**Carnitine O-acetyltransferase (CRAT), Felis catus**

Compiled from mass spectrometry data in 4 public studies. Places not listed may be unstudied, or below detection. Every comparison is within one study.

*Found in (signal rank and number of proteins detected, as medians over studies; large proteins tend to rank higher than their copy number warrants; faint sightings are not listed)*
* heart [no. 140 of 530 (1 study)]
* renal cortex [no. 360 of 2600 (1 study)]
* renal medulla [no. 400 of 2400 (1 study)]
* skeletal muscle [no. 390 of 2100 (1 study)]
* oocytes [no. 1700 of 3200 (1 study)]